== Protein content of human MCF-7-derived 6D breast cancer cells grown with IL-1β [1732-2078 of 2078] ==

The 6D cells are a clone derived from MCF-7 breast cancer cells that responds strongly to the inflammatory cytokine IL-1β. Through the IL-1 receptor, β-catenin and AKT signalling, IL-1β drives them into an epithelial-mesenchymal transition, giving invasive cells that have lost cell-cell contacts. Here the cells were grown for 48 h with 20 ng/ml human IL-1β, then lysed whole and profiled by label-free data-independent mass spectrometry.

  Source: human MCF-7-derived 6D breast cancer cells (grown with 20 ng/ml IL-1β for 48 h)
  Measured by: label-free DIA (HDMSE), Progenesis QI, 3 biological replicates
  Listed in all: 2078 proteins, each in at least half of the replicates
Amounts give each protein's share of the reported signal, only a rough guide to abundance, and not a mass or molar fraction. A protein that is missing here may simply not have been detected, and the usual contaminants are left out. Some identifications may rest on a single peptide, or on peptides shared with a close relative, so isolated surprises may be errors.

  K7EIP6, Uncharacterized protein: 55 ppm
  ACSL1 [P33121]: 55 ppm, seen in 2 of 3
  RGPD2 [P0DJD1]: 55 ppm, seen in 2 of 3
  VARS1 [A0A140T936]: 55 ppm, seen in 2 of 3
  SON [P18583]: 55 ppm, seen in 2 of 3
  DLAT [H0YDD4]: 54 ppm, seen in 2 of 3
  PPP2R1B [P30154]: 54 ppm
  RGPD3 [J3KNE0]: 54 ppm, seen in 2 of 3
  DHTKD1 [Q96HY7]: 54 ppm, seen in 2 of 3
  TLL2 [Q9Y6L7]: 54 ppm, seen in 2 of 3
  CTBP2 [P56545]: 54 ppm, seen in 2 of 3
  PRPF3 [O43395]: 54 ppm, seen in 2 of 3
  SMS [P52788]: 54 ppm, seen in 2 of 3
  PAPSS1 [O43252]: 54 ppm
  RAP1BL [A6NIZ1]: 54 ppm, seen in 2 of 3
  OSBPL9 [Q96SU4]: 53 ppm, seen in 2 of 3
  MARCKSL1 [P49006]: 53 ppm
  PIBF1 [Q8WXW3]: 53 ppm, seen in 2 of 3
  PCYOX1 [Q9UHG3]: 53 ppm
  MIS18BP1 [Q6P0N0]: 53 ppm, seen in 2 of 3
  UQCRFS1P1 [P0C7P4]: 53 ppm
  IST1 [F5GXM3]: 53 ppm, seen in 2 of 3
  MTPN [C9JL85]: 53 ppm
  PUF60 [Q9UHX1]: 53 ppm, seen in 2 of 3
  UBE2NL [Q5JXB2]: 52 ppm, seen in 2 of 3
  KIF17 [Q9P2E2]: 52 ppm, seen in 2 of 3
  SCAI [Q8N9R8]: 52 ppm, seen in 2 of 3
  GIGYF2 [I1E4Y6]: 52 ppm
  DDX52 [Q9Y2R4]: 52 ppm, seen in 2 of 3
  SNAP91 [O60641]: 52 ppm, seen in 2 of 3
  PSAP [P07602]: 51 ppm, seen in 2 of 3
  METTL3 [Q86U44]: 51 ppm, seen in 2 of 3
  TTC13 [Q8NBP0]: 51 ppm, seen in 2 of 3
  CTAGE9 [A4FU28]: 51 ppm, seen in 2 of 3
  PDHB [P11177]: 51 ppm, seen in 2 of 3
  AGO1 [Q5TA58]: 51 ppm, seen in 2 of 3
  TIA1 [C9JTN7]: 51 ppm
  SMPD4 [Q9NXE4]: 51 ppm, seen in 2 of 3
  HCFC1 [A6NEM2]: 51 ppm, seen in 2 of 3
  KHDRBS2 [A0A6Q8PGH5]: 50 ppm
  TBC1D2B [Q9UPU7]: 50 ppm, seen in 2 of 3
  TMED4 [Q7Z7H5]: 50 ppm, seen in 2 of 3
  SCCPDH [Q8NBX0]: 50 ppm, seen in 2 of 3
  CDK3 [Q00526]: 50 ppm, seen in 2 of 3
  ABHD11 [Q8NFV4]: 50 ppm, seen in 2 of 3
  CRLF3 [Q8IUI8]: 50 ppm, seen in 2 of 3
  MYO1E [Q12965]: 49 ppm, seen in 2 of 3
  PGAM5 [Q96HS1]: 49 ppm, seen in 2 of 3
  ACAA1 [H7C131]: 49 ppm
  KIAA0753 [I3L3Y0]: 49 ppm, seen in 2 of 3
  RGPD4 [Q7Z3J3]: 49 ppm, seen in 2 of 3
  VASP [P50552]: 49 ppm
  CKMT1B [C9JSQ1]: 49 ppm
  SMAP [O00193]: 48 ppm
  FMO3 [P31513]: 48 ppm, seen in 2 of 3
  EVPL [K7EKI0]: 48 ppm, seen in 2 of 3
  MAN2C1 [Q9NTJ4]: 48 ppm, seen in 2 of 3
  COPS5 [Q92905]: 48 ppm
  ITCH [Q96J02]: 48 ppm, seen in 2 of 3
  ACTR3C [H7C4J1]: 47 ppm
  PIK3CB [P42338]: 47 ppm, seen in 2 of 3
  PCYT1B [Q9Y5K3]: 47 ppm
  TBC1D31 [E5RI94]: 47 ppm, seen in 2 of 3
  ADAMTSL1 [A0A7P0T9B9]: 47 ppm, seen in 2 of 3
  PTRH2 [J3KQ48]: 47 ppm
  LYN [P07948]: 47 ppm, seen in 2 of 3
  CETN2 [P41208]: 47 ppm
  ARL6IP5 [F8WF90]: 47 ppm
  OSMR [Q99650]: 47 ppm, seen in 2 of 3
  OSBPL1A [J3QS61]: 46 ppm
  ATP13A4 [Q4VNC1]: 46 ppm, seen in 2 of 3
  MTCH2 [Q9Y6C9]: 46 ppm, seen in 2 of 3
  SFXN3 [A0A8V8TP06]: 46 ppm
  ARHGAP5 [Q13017]: 46 ppm, seen in 2 of 3
  CALU [H0Y875]: 46 ppm, seen in 2 of 3
  NPLOC4 [Q8TAT6]: 46 ppm
  ZFHX2 [Q9C0A1]: 46 ppm
  RANGAP1 [P46060]: 45 ppm, seen in 2 of 3
  CLPTM1 [O96005]: 45 ppm, seen in 2 of 3
  TNIK [Q9UKE5]: 45 ppm, seen in 2 of 3
  KLHL40 [Q2TBA0]: 45 ppm, seen in 2 of 3
  KHDRBS3 [O75525]: 44 ppm, seen in 2 of 3
  PPP3R2 [A0A1B0GUC7]: 44 ppm
  OXSR1 [O95747]: 44 ppm
  NT5DC1 [Q5TFE4]: 44 ppm, seen in 2 of 3
  ATP1A4 [Q13733]: 44 ppm, seen in 2 of 3
  UBE4B [O95155]: 44 ppm, seen in 2 of 3
  STAU1 [O95793]: 44 ppm
  UGT1A1 [P22309]: 44 ppm
  ADSS1 [Q8N142]: 44 ppm, seen in 2 of 3
  SEC23A [F5H365]: 43 ppm
  PEG3 [Q9GZU2]: 43 ppm, seen in 2 of 3
  KPNA6 [O60684]: 43 ppm, seen in 2 of 3
  DDT [P30046]: 43 ppm
  CLINT1 [Q14677]: 43 ppm, seen in 2 of 3
  PPP3CB [Q5F2F8]: 43 ppm, seen in 2 of 3
  PDCD6-AHRR [A0A6Q8PH81]: 42 ppm
  DNMT1 [P26358]: 42 ppm, seen in 2 of 3
  HM13 [Q8TCT9]: 42 ppm, seen in 2 of 3
  NAA10 [P41227]: 42 ppm
  NSDHL [Q15738]: 42 ppm
  PDXDC1 [Q6P996]: 42 ppm, seen in 2 of 3
  MED12 [Q93074]: 42 ppm, seen in 2 of 3
  PAFAH1B2 [P68402]: 42 ppm
  RTCB [Q9Y3I0]: 42 ppm, seen in 2 of 3
  P4HA1 [P13674]: 41 ppm, seen in 2 of 3
  CPSF1 [Q10570]: 41 ppm, seen in 2 of 3
  ATP4A [P20648]: 41 ppm, seen in 2 of 3
  FYB2 [Q5VWT5]: 41 ppm, seen in 2 of 3
  DDX4 [Q9NQI0]: 40 ppm, seen in 2 of 3
  CUX1 [A0A2R8Y852]: 40 ppm, seen in 2 of 3
  CNPY2 [F8VXJ7]: 40 ppm, seen in 2 of 3
  FGFR2 [S4R381]: 40 ppm, seen in 2 of 3
  KRAS [A0A8I5KQ21]: 40 ppm
  GTF3C4 [Q9UKN8]: 40 ppm, seen in 2 of 3
  MAPK9 [P45984]: 40 ppm, seen in 2 of 3
  COPS4 [D6RFN0]: 40 ppm, seen in 2 of 3
  EFHD1 [Q9BUP0]: 39 ppm
  A0A994J514, Transforming protein RhoA: 39 ppm, seen in 2 of 3
  CDK6 [Q00534]: 39 ppm, seen in 2 of 3
  CILK1 [A0A7I2PIU1]: 39 ppm, seen in 2 of 3
  C11orf58 [E9PRZ9]: 39 ppm
  VAC14 [Q08AM6]: 39 ppm, seen in 2 of 3
  EHD3 [Q9NZN3]: 39 ppm
  USP15 [Q9Y4E8]: 38 ppm, seen in 2 of 3
  SPOCD1 [Q6ZMY3]: 38 ppm, seen in 2 of 3
  YES1 [J3QRU1]: 38 ppm, seen in 2 of 3
  ENOPH1 [D6RA00]: 38 ppm, seen in 2 of 3
  PAPOLA [P51003]: 38 ppm, seen in 2 of 3
  UQCR10 [Q9UDW1]: 38 ppm, seen in 2 of 3
  ASB7 [Q9H672]: 38 ppm, seen in 2 of 3
  TSPAN11 [F5H2P0]: 38 ppm, seen in 2 of 3
  PHIP [A0A8V8TQZ3]: 38 ppm, seen in 2 of 3
  CRMP1 [Q14194]: 37 ppm, seen in 2 of 3
  PPP3CA [Q08209]: 37 ppm, seen in 2 of 3
  ACBD3 [Q9H3P7]: 37 ppm, seen in 2 of 3
  MTCH1 [A0A8Q3WLQ4]: 37 ppm, seen in 2 of 3
  BID [P55957]: 37 ppm
  COG1 [E9PBL8]: 37 ppm, seen in 2 of 3
  NUCKS1 [Q9H1E3]: 37 ppm
  DAD1 [F5GXX5]: 37 ppm
  JAKMIP1 [F2Z2K5]: 37 ppm, seen in 2 of 3
  PURB [Q96QR8]: 37 ppm
  EMC2 [H0YAS9]: 36 ppm, seen in 2 of 3
  AKR1C4 [P17516]: 36 ppm
  RPS26 [P62854]: 36 ppm
  OFD1 [O75665]: 36 ppm, seen in 2 of 3
  ICOSLG [A0A8V8TQ42]: 36 ppm, seen in 2 of 3
  WIZ [A0A669KAV7]: 36 ppm, seen in 2 of 3
  UGT1A9 [O60656]: 36 ppm
  PAWR [Q96IZ0]: 36 ppm
  TSNAXIP1 [E7ENJ7]: 36 ppm
  OGDH [Q02218]: 35 ppm, seen in 2 of 3
  EPCAM [B5MCA4]: 35 ppm
  RPS6KB1 [P23443]: 35 ppm, seen in 2 of 3
  CORO7 [P57737]: 35 ppm, seen in 2 of 3
  CALCOCO2 [Q13137]: 34 ppm, seen in 2 of 3
  CRLF1 [O75462]: 34 ppm, seen in 2 of 3
  BUB3 [O43684]: 34 ppm, seen in 2 of 3
  SIN3A [Q96ST3]: 34 ppm, seen in 2 of 3
  RPS6KA2 [Q15349]: 34 ppm
  NDUFA9 [Q16795]: 34 ppm, seen in 2 of 3
  NSFL1C [F2Z2K0]: 34 ppm
  RNPS1 [Q15287]: 34 ppm
  ACTR1B [P42025]: 34 ppm
  CTAGE1 [Q96RT6]: 34 ppm, seen in 2 of 3
  SRSF9 [Q13242]: 34 ppm, seen in 2 of 3
  CDC42 [P60953]: 33 ppm
  TTC7A [H7C055]: 33 ppm, seen in 2 of 3
  CRK [P46108]: 33 ppm, seen in 2 of 3
  G3BP2 [A0A7I2V647]: 33 ppm, seen in 2 of 3
  PLS1 [Q14651]: 33 ppm, seen in 2 of 3
  SMARCC2 [Q8TAQ2]: 33 ppm, seen in 2 of 3
  DPP10 [Q8N608]: 33 ppm, seen in 2 of 3
  VPS29 [F8VXU5]: 33 ppm
  JAKMIP3 [A0A590UIU4]: 33 ppm, seen in 2 of 3
  A0A0U1RQV5, Eukaryotic translation initiation factor 6: 32 ppm
  RTRAF [Q9Y224]: 32 ppm, seen in 2 of 3
  AHNAK [Q09666]: 32 ppm, seen in 2 of 3
  NAGK [H7C3G9]: 32 ppm, seen in 2 of 3
  UGT1A7 [Q9HAW7]: 31 ppm
  MRPS23 [J3QLR8]: 31 ppm, seen in 2 of 3
  E9PLD3, Uncharacterized protein: 31 ppm
  C11orf98 [A0A494BXY3]: 31 ppm
  BLK [P51451]: 31 ppm, seen in 2 of 3
  ARL1 [P40616]: 31 ppm, seen in 2 of 3
  TXNDC12 [O95881]: 31 ppm, seen in 2 of 3
  MINK1 [Q8N4C8]: 31 ppm
  PCK1 [P35558]: 30 ppm
  SDCBP [O00560]: 30 ppm, seen in 2 of 3
  H3BN59, RNA helicase: 30 ppm
  PRPF4 [O43172]: 30 ppm, seen in 2 of 3
  ATP5F1D [P30049]: 30 ppm
  FRMD7 [Q6ZUT3]: 30 ppm, seen in 2 of 3
  GUSB [P08236]: 30 ppm, seen in 2 of 3
  SRM [P19623]: 30 ppm, seen in 2 of 3
  PPP2R2A [P63151]: 30 ppm, seen in 2 of 3
  TRPC4AP [Q8TEL6]: 30 ppm, seen in 2 of 3
  TBC1D9B [Q66K14]: 29 ppm, seen in 2 of 3
  RAB27B [O00194]: 29 ppm, seen in 2 of 3
  RAB21 [Q9UL25]: 29 ppm
  A0A3B3ISG8, NADH dehydrogenase [ubiquinone] 1 alpha subcomplex subunit 9_ mitochondrial: 29 ppm, seen in 2 of 3
  MYLK3 [Q32MK0]: 29 ppm, seen in 2 of 3
  ANXA3 [D6RA82]: 29 ppm, seen in 2 of 3
  ZNF324B [Q6AW86]: 29 ppm, seen in 2 of 3
  RRM2 [P31350]: 29 ppm, seen in 2 of 3
  SHKBP1 [M0R2P6]: 29 ppm, seen in 2 of 3
  SNRPE [P62304]: 29 ppm, seen in 2 of 3
  PTCD2 [Q8WV60]: 28 ppm, seen in 2 of 3
  PPP2R5C [Q96B13]: 28 ppm, seen in 2 of 3
  AGR2 [O95994]: 28 ppm, seen in 2 of 3
  PRKAR1A [P10644]: 28 ppm
  UGT1A10 [Q9HAW8]: 28 ppm
  SMARCC1 [Q92922]: 28 ppm, seen in 2 of 3
  STOX2 [Q9P2F5]: 28 ppm, seen in 2 of 3
  H7BYV1, Uncharacterized protein: 28 ppm
  CTAGE6 [Q86UF2]: 28 ppm, seen in 2 of 3
  MRTO4 [Q9UKD2]: 27 ppm, seen in 2 of 3
  UGT1A8 [Q9HAW9]: 27 ppm
  NNT [Q13423]: 27 ppm, seen in 2 of 3
  UGT1A3 [P35503]: 27 ppm
  KIAA0232 [Q92628]: 27 ppm, seen in 2 of 3
  TMBIM6 [P55061]: 27 ppm, seen in 2 of 3
  NACA4P [Q9BZK3]: 27 ppm
  PPP6C [O00743]: 27 ppm, seen in 2 of 3
  MTMR10 [Q9NXD2]: 26 ppm, seen in 2 of 3
  DZIP1L [Q8IYY4]: 26 ppm, seen in 2 of 3
  U3KQV3, PPM-type phosphatase domain-containing protein: 26 ppm, seen in 2 of 3
  MYO3B [Q8WXR4]: 26 ppm, seen in 2 of 3
  HEBP2 [Q9Y5Z4]: 26 ppm, seen in 2 of 3
  CEP55 [Q53EZ4]: 26 ppm, seen in 2 of 3
  NBPF14 [A0A087WZJ2]: 25 ppm, seen in 2 of 3
  NBPF19 [A0A087WUL8]: 25 ppm, seen in 2 of 3
  NBPF10 [Q6P3W6]: 25 ppm, seen in 2 of 3
  PMM2 [H3BV55]: 25 ppm, seen in 2 of 3
  BDH1 [E9PCG9]: 25 ppm, seen in 2 of 3
  MAN2B1 [O00754]: 24 ppm, seen in 2 of 3
  NBPF15 [A0A8I5KV21]: 24 ppm, seen in 2 of 3
  BRIX1 [Q8TDN6]: 24 ppm
  SRSF10 [Q6IQ42]: 24 ppm
  DCAF7 [A0A8I5KRG1]: 24 ppm, seen in 2 of 3
  CTAGE8 [P0CG41]: 24 ppm, seen in 2 of 3
  NOP58 [Q9Y2X3]: 24 ppm, seen in 2 of 3
  SSR1 [A0A3B3IRT8]: 24 ppm, seen in 2 of 3
  CA12 [O43570]: 24 ppm, seen in 2 of 3
  VPS45 [Q9NRW7]: 24 ppm, seen in 2 of 3
  NUP107 [P57740]: 24 ppm, seen in 2 of 3
  ACTL6A [O96019]: 24 ppm, seen in 2 of 3
  KPNA3 [O00505]: 24 ppm, seen in 2 of 3
  PYCR1 [P32322]: 24 ppm, seen in 2 of 3
  ARID5B [A0A7P0TAD2]: 24 ppm, seen in 2 of 3
  PRR14 [Q9BWN1]: 23 ppm, seen in 2 of 3
  TRIM16L [Q309B1]: 23 ppm, seen in 2 of 3
  CNTNAP3B [A0A087X2E4]: 23 ppm, seen in 2 of 3
  SP140L [U5Y3L1]: 23 ppm, seen in 2 of 3
  ADISSP [Q9GZN8]: 23 ppm, seen in 2 of 3
  F8VP03, DUF3456 domain-containing protein: 23 ppm, seen in 2 of 3
  VIT [Q6UXI7]: 23 ppm, seen in 2 of 3
  CSNK2A2 [H3BNI9]: 23 ppm, seen in 2 of 3
  ZNF638 [Q14966]: 23 ppm, seen in 2 of 3
  CTBP1 [Q13363]: 22 ppm, seen in 2 of 3
  MTA1 [Q13330]: 22 ppm, seen in 2 of 3
  PRKAG2 [Q9UGJ0]: 22 ppm, seen in 2 of 3
  TXNRD2 [A0A182DWF3]: 22 ppm, seen in 2 of 3
  CHMP4A [Q9BY43]: 22 ppm, seen in 2 of 3
  UMPS [P11172]: 22 ppm, seen in 2 of 3
  PUDP [Q08623]: 21 ppm, seen in 2 of 3
  PPP3CC [P48454]: 21 ppm, seen in 2 of 3
  KLHL5 [A0A804CHP1]: 21 ppm, seen in 2 of 3
  RORC [A0A494C174]: 21 ppm, seen in 2 of 3
  NFKB2 [Q00653]: 21 ppm, seen in 2 of 3
  NBPF1 [Q3BBV0]: 21 ppm, seen in 2 of 3
  DYNC1LI1 [Q9Y6G9]: 21 ppm, seen in 2 of 3
  NBPF8 [Q3BBV2]: 21 ppm, seen in 2 of 3
  ANXA7 [P20073]: 21 ppm, seen in 2 of 3
  MIF [P14174]: 21 ppm, seen in 2 of 3
  MFSD10 [D6RIZ4]: 20 ppm
  KPNA5 [A0A8V8TMV2]: 20 ppm, seen in 2 of 3
  VTI1B [Q9UEU0]: 20 ppm, seen in 2 of 3
  SRSF7 [A0A0B4J1Z1]: 20 ppm, seen in 2 of 3
  E9PSI1, Transmembrane 9 superfamily member: 20 ppm, seen in 2 of 3
  NMT2 [Q5VUC6]: 20 ppm, seen in 2 of 3
  MAPK1 [P28482]: 20 ppm
  GORASP2 [Q9H8Y8]: 20 ppm, seen in 2 of 3
  DPYSL3 [Q14195]: 19 ppm, seen in 2 of 3
  ANKRD27 [Q96NW4]: 19 ppm, seen in 2 of 3
  SDC1 [H7C1K4]: 19 ppm
  CTNNA3 [Q9UI47]: 19 ppm, seen in 2 of 3
  MAPK11 [Q15759]: 19 ppm, seen in 2 of 3
  CYB5B [D6RFH4]: 18 ppm, seen in 2 of 3
  HDAC11 [C9JBI4]: 18 ppm, seen in 2 of 3
  TECR [M0R2N5]: 18 ppm, seen in 2 of 3
  RAB25 [P57735]: 18 ppm, seen in 2 of 3
  AKT1 [P31749]: 17 ppm, seen in 2 of 3
  PIN4 [Q9Y237]: 17 ppm, seen in 2 of 3
  CDIPT [O14735]: 17 ppm, seen in 2 of 3
  MYLK4 [A0A8V8TMV3]: 17 ppm, seen in 2 of 3
  DDRGK1 [Q96HY6]: 17 ppm
  PAFAH1B1 [A0A6Q8PG63]: 16 ppm, seen in 2 of 3
  RPA3 [B5MC59]: 16 ppm, seen in 2 of 3
  AP1S1 [H7C1E4]: 16 ppm, seen in 2 of 3
  ATE1 [A0A8I5KZ10]: 16 ppm, seen in 2 of 3
  RPL22L1 [H0Y8C2]: 16 ppm, seen in 2 of 3
  EIF3H [B3KS98]: 15 ppm, seen in 2 of 3
  NBPF12 [A0A8V8TNX8]: 15 ppm, seen in 2 of 3
  ERLIN1 [O75477]: 15 ppm, seen in 2 of 3
  EPB41L5 [Q9HCM4]: 15 ppm, seen in 2 of 3
  MAPK14 [Q16539]: 15 ppm, seen in 2 of 3
  SEC61G [P60059]: 14 ppm, seen in 2 of 3
  BANF1 [O75531]: 14 ppm, seen in 2 of 3
  H3BRM9, Uncharacterized protein: 14 ppm, seen in 2 of 3
  FXR1 [A0A8V8TMQ1]: 14 ppm, seen in 2 of 3
  TM9SF3 [Q9HD45]: 13 ppm, seen in 2 of 3
  DYNC1I2 [Q13409]: 13 ppm, seen in 2 of 3
  RSU1 [Q15404]: 12 ppm, seen in 2 of 3
  A0A6Q8PFP0, G1/S-specific cyclin-D2: 12 ppm
  NOC4L [Q9BVI4]: 12 ppm, seen in 2 of 3
  CATSPERG [H9KV36]: 12 ppm
  OSTF1 [Q92882]: 12 ppm, seen in 2 of 3
  PTMA [P06454]: 11 ppm, seen in 2 of 3
  NAE1 [Q13564]: 11 ppm, seen in 2 of 3
  FIS1 [Q9Y3D6]: 11 ppm, seen in 2 of 3
  HNRNPLL [B7WPG3]: 11 ppm, seen in 2 of 3
  STX3 [A0A0C4DGE4]: 11 ppm, seen in 2 of 3
  DDTL [A6NHG4]: 11 ppm, seen in 2 of 3
  PLEKHB1 [Q9UF11]: 11 ppm, seen in 2 of 3
  LRRC1 [Q9BTT6]: 10 ppm
  HEXA [H3BS10]: 10 ppm, seen in 2 of 3
  PEA15 [Q15121]: 9.9 ppm, seen in 2 of 3
  TOR1A [A0A494BZT7]: 9.9 ppm, seen in 2 of 3
  E7EWF7, Uncharacterized protein: 9.8 ppm, seen in 2 of 3
  C4orf36 [Q96KX1]: 9.6 ppm
  RPRD1B [Q9NQG5]: 9.5 ppm, seen in 2 of 3
  DPYSL2 [Q16555]: 9.1 ppm, seen in 2 of 3
  MAPK8 [P45983]: 9 ppm, seen in 2 of 3
  RPRD1A [A0A0C4DGQ6]: 8.6 ppm, seen in 2 of 3
  NINJ1 [Q92982]: 7.5 ppm, seen in 2 of 3
  H7C4K7, Nucleoporin NUP188: 6.8 ppm, seen in 2 of 3
  TMSB10 [P63313]: 6.1 ppm
  HID1 [Q8IV36]: 5.7 ppm, seen in 2 of 3
  A0A2R8Y7X9, Globin family profile domain-containing protein: 5.5 ppm, seen in 2 of 3
  ADAP2 [Q9NPF8]: 5.5 ppm, seen in 2 of 3
  PPCS [Q9HAB8]: 5.5 ppm, seen in 2 of 3
  DRAP1 [Q14919]: 5.3 ppm, seen in 2 of 3
  FAM120A2P [Q5T035]: 4.9 ppm, seen in 2 of 3
  A0A6Q8PH23, Serine/threonine-protein phosphatase 2A activator: 3.9 ppm, seen in 2 of 3
  PPP2R2C [Q9Y2T4]: 3.9 ppm, seen in 2 of 3